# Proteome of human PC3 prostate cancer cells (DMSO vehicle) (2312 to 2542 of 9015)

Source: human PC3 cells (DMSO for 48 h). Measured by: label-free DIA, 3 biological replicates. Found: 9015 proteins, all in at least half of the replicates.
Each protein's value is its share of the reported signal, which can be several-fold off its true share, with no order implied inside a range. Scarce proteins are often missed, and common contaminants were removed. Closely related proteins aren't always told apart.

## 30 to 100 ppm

• AASDHPPT
• ABHD12
• AGFG1
• AGO2
• AKAP8
• AKAP8L
• ALG2
• AP1S1
• AP3S1
• ARL2
• ATL2
• ATP6V0A2
• ATP6V0D1
• ATXN2L
• BAG2
• BCAR3
• BCL2L13
• BTAF1
• CAMK1
• CARHSP1
• CASP6
• CCDC137
• CD63
• CDC23
• CDC27
• CDH2
• CDK6
• CDV3
• CGGBP1
• CHD1L
• CHMP2A
• CHMP3
• CHP1
• CIP2A
• CKS1B
• CLPTM1L
• CNOT3
• COG1
• COG2
• COMTD1
• COPS6
• COPS8
• CPSF4
• CUSTOS
• DCTN3
• DDX20
• DGKE
• DHRS7B
• DHX37
• DIDO1
• DIP2B
• DNAJB11
• DNAJB6
• DOCK7
• DOHH
• DPY19L1
• DUS3L
• DUSP12
• EDC4
• EFL1
• EIF2B4
• EIF4A2
• ELP2
• EMC4
• EPB41L3
• ERCC3
• EXOC7
• EXOSC7
• EXOSC8
• FAM83H
• FNTA
• FRYL
• FUBP3
• FUNDC2
• FYTTD1
• GALE
• GALK2
• GCDH
• GIPC1
• GLMN
• GPD1L
• GPX1
• GYG1
• H1-10
• HACL1
• HAGH
• HAUS6
• HDHD5
• HEATR5A
• HPGD
• HPS6
• IAH1
• INPP1
• IVD
• JUN
• KDM3B
• LCLAT1
• LCMT1
• LIG1
• LIMA1
• LIMD1
• LIPA
• LLPH
• LNPK
• LPXN
• LRCH1
• LSM1
• LZTFL1
• MAP2K6
• MCAM
• MDN1
• MECR
• MEPCE
• MPHOSPH8
• MRPL21
• MRPL44
• MRPL46
• MRPL58
• MRPS22
• MTOR
• MYO1E
• NAA20
• NAA30
• NAA40
• NCAPH
• NDUFAF3
• NDUFB3
• NDUFB7
• NDUFS4
• NDUFS5
• NEMF
• NGEF
• NIPSNAP3A
• NOC4L
• NOL11
• NPTN
• NUP210
• NUP37
• NUP88
• OSBPL9
• OSTF1
• OTULINL
• PACSIN2
• PAF1
• PBRM1
• PDIA5
• PEA15
• PIGT
• PIK3C2A
• PIK3C3
• PIP4K2C
• PKN1
• PLAU
• PLCXD3
• PMPCA
• PNKP
• POGZ
• POLR1B
• POLR1F
• PPP3R1
• PPP6R1
• PRIM1
• PRKRA
• PRMT3
• PRRC2A
• PTBP3
• PTGES2
• RAB27A
• RALGAPA1
• RBM22
• RETREG3
• RHOF
• RIOK3
• RNASEH2C
• RNF213
• ROCK1
• RPAP1
• RPIA
• RPL26L1
• SCAF8
• SCAMP2
• SDAD1
• SDHAF2
• SEC24A
• SEC24B
• SEMA7A
• SENP3
• SLC25A12
• SLC35E1
• SLC38A1
• SLC5A3
• SMAD4
• SMAP1
• SMARCB1
• SMYD5
• SNAP29
• SNX4
• SRSF5
• SSU72
• STX16
• SUPT6H
• SURF2
• TBC1D15
• TBXAS1
• TCEA1
• TCEAL4
• THOC6
• TIMM23
• TIMMDC1
• TJP2
• TM9SF4
• TNKS1BP1
• TOE1
• TOLLIP
• TOX4
• TRAPPC4
• TRIP11
• TRPM4
• TSEN34
• TSNAX
• TSPAN13
• TSR2
• TUBGCP2
• UBE2G2
• UQCC1
• URB1
• VPS45
• WIPI2
• YIPF3
• YRDC
• ZC3HAV1